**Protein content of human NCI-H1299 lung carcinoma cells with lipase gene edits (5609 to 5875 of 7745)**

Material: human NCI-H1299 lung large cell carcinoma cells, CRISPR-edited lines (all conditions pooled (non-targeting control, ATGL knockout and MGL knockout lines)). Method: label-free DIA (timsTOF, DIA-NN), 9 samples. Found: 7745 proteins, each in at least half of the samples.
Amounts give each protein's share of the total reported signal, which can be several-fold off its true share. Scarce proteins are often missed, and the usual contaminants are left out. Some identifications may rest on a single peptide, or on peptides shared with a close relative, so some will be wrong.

| gene | accession | amount (ppm) | found in |
| --- | --- | --- | --- |
| USP42 | Q9H9J4 | 13 | 9/9 |
| ACVR1 | Q04771 | 13 | 9/9 |
| NT5DC3 | Q86UY8 | 13 | 9/9 |
| SP2 | Q02086 | 13 | 9/9 |
| NEPRO | Q6NW34 | 13 | 9/9 |
| NSRP1 | Q9H0G5 | 13 | 9/9 |
| PHF2 | O75151 | 13 | 9/9 |
| ARHGEF40 | Q8TER5 | 13 | 9/9 |
| CENPU | Q71F23 | 13 | 9/9 |
| ANGPTL4 | Q9BY76 | 13 | 9/9 |
| GNPAT | O15228 | 13 | 9/9 |
| MED13 | Q9UHV7 | 13 | 9/9 |
| RERE | Q9P2R6 | 13 | 9/9 |
| POSTN | Q15063 | 13 | 9/9 |
| MTMR12 | Q9C0I1 | 13 | 9/9 |
| RAB4B | P61018 | 13 | 9/9 |
| RNF123 | Q5XPI4 | 13 | 9/9 |
| AMMECR1L | Q6DCA0 | 13 | 9/9 |
| PIEZO1 | Q92508 | 13 | 9/9 |
| BBX | Q8WY36 | 13 | 8/9 |
| METTL15 | A6NJ78 | 13 | 9/9 |
| DHTKD1 | Q96HY7 | 13 | 9/9 |
| MAN2C1 | Q9NTJ4 | 13 | 9/9 |
| UBASH3B | Q8TF42 | 13 | 9/9 |
| ACTR6 | Q9GZN1 | 13 | 9/9 |
| ZBTB43 | O43298 | 13 | 9/9 |
| G0S2 | P27469 | 13 | 9/9 |
| RPAP2 | Q8IXW5 | 13 | 9/9 |
| WDR59 | Q6PJI9 | 13 | 9/9 |
| RBM45 | Q8IUH3 | 13 | 9/9 |
| FOXJ3 | Q9UPW0 | 13 | 9/9 |
| DNAAF2 | Q9NVR5 | 13 | 9/9 |
| WWC1 | Q8IX03 | 13 | 9/9 |
| TRNAU1AP | Q9NX07 | 13 | 9/9 |
| SLC39A11 | Q8N1S5 | 13 | 9/9 |
| NKTR | P30414 | 13 | 9/9 |
| ALDH6A1 | Q02252 | 13 | 9/9 |
| POLR3B | Q9NW08 | 13 | 9/9 |
| B3GALT6 | Q96L58 | 13 | 9/9 |
| ANAPC16 | Q96DE5 | 13 | 9/9 |
| MID1 | O15344 | 13 | 9/9 |
| BOLA3 | Q53S33 | 13 | 9/9 |
| PET100 | P0DJ07 | 13 | 9/9 |
| DCAF6 | Q58WW2 | 13 | 9/9 |
| MCRIP2 | Q9BUT9 | 13 | 9/9 |
| GUK1 | Q16774 | 13 | 9/9 |
| ANKS1A | Q92625 | 13 | 9/9 |
| FGD1 | P98174 | 13 | 9/9 |
| TMED3 | Q9Y3Q3 | 13 | 9/9 |
| BRPF3 | Q9ULD4 | 13 | 9/9 |
| AGPAT3 | Q9NRZ7 | 13 | 9/9 |
| TMEM242 | Q9NWH2 | 13 | 9/9 |
| RIC8B | Q9NVN3 | 12 | 9/9 |
| ULK3 | Q6PHR2 | 12 | 9/9 |
| SH3BGRL2 | Q9UJC5 | 12 | 9/9 |
| CMC4 | P56277 | 12 | 9/9 |
| RUSC2 | Q8N2Y8 | 12 | 9/9 |
| PRKD3 | O94806 | 12 | 7/9 |
| SPA17 | Q15506 | 12 | 9/9 |
| ALAS1 | P13196 | 12 | 9/9 |
| BMP2K | Q9NSY1 | 12 | 9/9 |
| WDR53 | Q7Z5U6 | 12 | 7/9 |
| MIS18BP1 | Q6P0N0 | 12 | 9/9 |
| MESD | Q14696 | 12 | 9/9 |
| OSBPL10 | Q9BXB5 | 12 | 9/9 |
| RAB11FIP1 | Q6WKZ4 | 12 | 9/9 |
| MRPL33 | O75394 | 12 | 9/9 |
| EEFSEC | P57772 | 12 | 9/9 |
| EPB41 | P11171 | 12 | 9/9 |
| LIN54 | Q6MZP7 | 12 | 9/9 |
| MPLKIP | Q8TAP9 | 12 | 7/9 |
| FBXO5 | Q9UKT4 | 12 | 9/9 |
| TAOK1 | Q7L7X3 | 12 | 9/9 |
| HIVEP2 | P31629 | 12 | 9/9 |
| LONP2 | Q86WA8 | 12 | 9/9 |
| CLDN12 | P56749 | 12 | 5/9 |
| KIAA1671 | Q9BY89 | 12 | 9/9 |
| CCDC102A | Q96A19 | 12 | 9/9 |
| SCRN3 | Q0VDG4 | 12 | 9/9 |
| CDK16 | Q00536 | 12 | 9/9 |
| PBRM1 | Q86U86 | 12 | 9/9 |
| LRRC1 | Q9BTT6 | 12 | 9/9 |
| OTUD7B | Q6GQQ9 | 12 | 9/9 |
| PPP3CB | P16298 | 12 | 8/9 |
| CWF19L2 | Q2TBE0 | 12 | 9/9 |
| MACO1 | Q8N5G2 | 12 | 9/9 |
| TCIRG1 | Q13488 | 12 | 9/9 |
| MMACHC | Q9Y4U1 | 12 | 9/9 |
| CNPY4 | Q8N129 | 12 | 9/9 |
| CTNNAL1 | Q9UBT7 | 12 | 9/9 |
| TLK1 | Q9UKI8 | 12 | 9/9 |
| HKDC1 | Q2TB90 | 12 | 9/9 |
| SLC11A2 | P49281 | 12 | 9/9 |
| TTC7B | Q86TV6 | 12 | 9/9 |
| DENND3 | A2RUS2 | 12 | 9/9 |
| ZNF668 | Q96K58 | 12 | 9/9 |
| POT1 | Q9NUX5 | 12 | 9/9 |
| ZNF24 | P17028 | 12 | 9/9 |
| NDE1 | Q9NXR1 | 12 | 9/9 |
| ALKBH1 | Q13686 | 12 | 9/9 |
| SCOC | Q9UIL1 | 12 | 9/9 |
| TMEM65 | Q6PI78 | 12 | 9/9 |
| C2orf49 | Q9BVC5 | 12 | 9/9 |
| MTMR8 | Q96EF0 | 12 | 9/9 |
| ETV6 | P41212 | 12 | 9/9 |
| DYRK1A | Q13627 | 12 | 9/9 |
| C6orf120 | Q7Z4R8 | 12 | 9/9 |
| POLG | P54098 | 12 | 8/9 |
| PPP6R2 | O75170 | 12 | 9/9 |
| MED28 | Q9H204 | 12 | 9/9 |
| ANAPC10 | Q9UM13 | 12 | 8/9 |
| FBXO45 | P0C2W1 | 12 | 9/9 |
| ABITRAM | Q9NX38 | 12 | 9/9 |
| PHRF1 | Q9P1Y6 | 12 | 9/9 |
| DTL | Q9NZJ0 | 12 | 9/9 |
| TBC1D22B | Q9NU19 | 12 | 9/9 |
| POMT1 | Q9Y6A1 | 12 | 9/9 |
| BAG4 | O95429 | 12 | 9/9 |
| MB21D2 | Q8IYB1 | 12 | 9/9 |
| MED7 | O43513 | 12 | 9/9 |
| KATNAL1 | Q9BW62 | 12 | 9/9 |
| SUDS3 | Q9H7L9 | 12 | 9/9 |
| UBE2L6 | O14933 | 12 | 9/9 |
| ZNF292 | O60281 | 12 | 9/9 |
| RELL1 | Q8IUW5 | 12 | 9/9 |
| SGK3 | Q96BR1 | 12 | 9/9 |
| WDR47 | O94967 | 12 | 9/9 |
| CD276 | Q5ZPR3 | 12 | 9/9 |
| GPT2 | Q8TD30 | 12 | 9/9 |
| THNSL1 | Q8IYQ7 | 12 | 9/9 |
| FGF5 | P12034 | 12 | 9/9 |
| AP5S1 | Q9NUS5 | 12 | 9/9 |
| SEPHS2 | Q99611 | 12 | 9/9 |
| KCTD1 | Q719H9 | 12 | 9/9 |
| AKIRIN2 | Q53H80 | 12 | 9/9 |
| WDR83 | Q9BRX9 | 12 | 9/9 |
| MAFG | O15525 | 12 | 9/9 |
| SUFU | Q9UMX1 | 12 | 9/9 |
| IQGAP2 | Q13576 | 12 | 9/9 |
| GTF3C6 | Q969F1 | 12 | 9/9 |
| TMEM120A | Q9BXJ8 | 12 | 9/9 |
| MIA2 | Q96PC5 | 12 | 9/9 |
| ANKIB1 | Q9P2G1 | 12 | 9/9 |
| ANAPC13 | Q9BS18 | 12 | 8/9 |
| PRAME | P78395 | 12 | 9/9 |
| CDPF1 | Q6NVV7 | 12 | 9/9 |
| GPALPP1 | Q8IXQ4 | 12 | 9/9 |
| PIGO | Q8TEQ8 | 12 | 9/9 |
| CKMT1A | P12532 | 12 | 9/9 |
| EPB41L5 | Q9HCM4 | 12 | 9/9 |
| MLST8 | Q9BVC4 | 12 | 9/9 |
| ERCC4 | Q92889 | 12 | 9/9 |
| PDSS1 | Q5T2R2 | 12 | 9/9 |
| WNT5A | P41221 | 12 | 9/9 |
| ULBP2 | Q9BZM5 | 12 | 9/9 |
| PRKCZ | Q05513 | 12 | 8/9 |
| TCF12 | Q99081 | 12 | 9/9 |
| XIAP | P98170 | 12 | 9/9 |
| TTC39C | Q8N584 | 12 | 9/9 |
| SLC38A10 | Q9HBR0 | 12 | 9/9 |
| GIT2 | Q14161 | 12 | 9/9 |
| RBSN | Q9H1K0 | 12 | 9/9 |
| SLMAP | Q14BN4 | 12 | 9/9 |
| ARHGAP19 | Q14CB8 | 12 | 9/9 |
| CLCN7 | P51798 | 12 | 9/9 |
| KXD1 | Q9BQD3 | 12 | 9/9 |
| HMG20B | Q9P0W2 | 12 | 9/9 |
| SENP5 | Q96HI0 | 12 | 9/9 |
| EFCAB14 | O75071 | 12 | 8/9 |
| CPB2 | Q96IY4 | 12 | 9/9 |
| RPUSD2 | Q8IZ73 | 12 | 9/9 |
| PEX6 | Q13608 | 12 | 9/9 |
| CEP57 | Q86XR8 | 12 | 7/9 |
| DNAJC16 | Q9Y2G8 | 12 | 9/9 |
| COA1 | Q9GZY4 | 12 | 9/9 |
| PRPF18 | Q99633 | 12 | 9/9 |
| CEP20 | Q96NB1 | 12 | 9/9 |
| LSM5 | Q9Y4Y9 | 12 | 9/9 |
| TM4SF1 | P30408 | 12 | 9/9 |
| GPAT2 | Q6NUI2 | 12 | 9/9 |
| MLLT11 | Q13015 | 12 | 9/9 |
| NPRL3 | Q12980 | 12 | 9/9 |
| TRMT2B | Q96GJ1 | 12 | 9/9 |
| GALNT1 | Q10472 | 12 | 9/9 |
| FANCE | Q9HB96 | 12 | 9/9 |
| ODC1 | P11926 | 12 | 9/9 |
| HYCC1 | Q9BYI3 | 12 | 9/9 |
| MND1 | Q9BWT6 | 12 | 9/9 |
| RCE1 | Q9Y256 | 12 | 9/9 |
| PTPRK | Q15262 | 12 | 9/9 |
| RILPL1 | Q5EBL4 | 12 | 9/9 |
| ARVCF | O00192 | 12 | 9/9 |
| BCKDK | O14874 | 12 | 9/9 |
| PPP1R13B | Q96KQ4 | 12 | 9/9 |
| DNTTIP1 | Q9H147 | 12 | 9/9 |
| ZBTB33 | Q86T24 | 12 | 9/9 |
| ZFYVE9 | O95405 | 12 | 9/9 |
| TDRP | Q86YL5 | 12 | 9/9 |
| RNF10 | Q8N5U6 | 12 | 9/9 |
| CASP2 | P42575 | 12 | 9/9 |
| SNX24 | Q9Y343 | 12 | 9/9 |
| CLDND1 | Q9NY35 | 12 | 9/9 |
| BCL3 | P20749 | 12 | 9/9 |
| ZNF512B | Q96KM6 | 12 | 9/9 |
| C1GALT1C1 | Q96EU7 | 12 | 9/9 |
| NCOA3 | Q9Y6Q9 | 12 | 9/9 |
| BIRC3 | Q13489 | 12 | 9/9 |
| WRAP73 | Q9P2S5 | 12 | 9/9 |
| DOCK9 | Q9BZ29 | 12 | 9/9 |
| PCMTD1 | Q96MG8 | 12 | 9/9 |
| LIN9 | Q5TKA1 | 12 | 9/9 |
| SEPSECS | Q9HD40 | 12 | 9/9 |
| DYNLL2 | Q96FJ2 | 12 | 9/9 |
| FAM193A | P78312 | 12 | 9/9 |
| DNA2 | P51530 | 12 | 9/9 |
| MAP7 | Q14244 | 12 | 9/9 |
| L1RE1 | Q9UN81 | 12 | 9/9 |
| CNOT8 | Q9UFF9 | 12 | 9/9 |
| ASAP2 | O43150 | 12 | 9/9 |
| TIPIN | Q9BVW5 | 12 | 9/9 |
| CLN8 | Q9UBY8 | 12 | 8/9 |
| SASS6 | Q6UVJ0 | 12 | 9/9 |
| CCHCR1 | Q8TD31 | 12 | 9/9 |
| GTF2H5 | Q6ZYL4 | 12 | 9/9 |
| B4GAT1 | O43505 | 12 | 6/9 |
| EEF2K | O00418 | 12 | 9/9 |
| NEK3 | P51956 | 12 | 9/9 |
| ZC3H3 | Q8IXZ2 | 12 | 9/9 |
| ZNF48 | Q96MX3 | 12 | 9/9 |
| MYO19 | Q96H55 | 12 | 9/9 |
| RREB1 | Q92766 | 12 | 9/9 |
| NKAPD1 | Q6ZUT1 | 12 | 9/9 |
| TPK1 | Q9H3S4 | 12 | 9/9 |
| MAP1A | P78559 | 12 | 8/9 |
| OPTN | Q96CV9 | 12 | 9/9 |
| KIAA1191 | Q96A73 | 11 | 9/9 |
| ANGEL1 | Q9UNK9 | 11 | 9/9 |
| TEX2 | Q8IWB9 | 11 | 9/9 |
| MZT1 | Q08AG7 | 11 | 9/9 |
| BET1L | Q9NYM9 | 11 | 9/9 |
| MIDEAS | Q6PJG2 | 11 | 9/9 |
| SOS1 | Q07889 | 11 | 9/9 |
| SNX16 | P57768 | 11 | 9/9 |
| SYVN1 | Q86TM6 | 11 | 7/9 |
| CASK | O14936 | 11 | 9/9 |
| FIRRM | Q9NSG2 | 11 | 9/9 |
| VANGL1 | Q8TAA9 | 11 | 9/9 |
| FOXO3 | O43524 | 11 | 9/9 |
| AP1G2 | O75843 | 11 | 7/9 |
| GXYLT1 | Q4G148 | 11 | 9/9 |
| KIF13A | Q9H1H9 | 11 | 9/9 |
| CDAN1 | Q8IWY9 | 11 | 9/9 |
| YTHDF1 | Q9BYJ9 | 11 | 9/9 |
| TFE3 | P19532 | 11 | 9/9 |
| RNF34 | Q969K3 | 11 | 9/9 |
| AKAP11 | Q9UKA4 | 11 | 9/9 |
| CENPA | P49450 | 11 | 9/9 |
| RAB30 | Q15771 | 11 | 9/9 |
| EMC9 | Q9Y3B6 | 11 | 9/9 |
| DONSON | Q9NYP3 | 11 | 9/9 |
| FNDC3B | Q53EP0 | 11 | 9/9 |
| RIMOC1 | A6NDU8 | 11 | 9/9 |
| C1orf174 | Q8IYL3 | 11 | 9/9 |
| KLHL7 | Q8IXQ5 | 11 | 9/9 |
| CARS2 | Q9HA77 | 11 | 9/9 |
| ARRDC1 | Q8N5I2 | 11 | 9/9 |
| TYW3 | Q6IPR3 | 11 | 9/9 |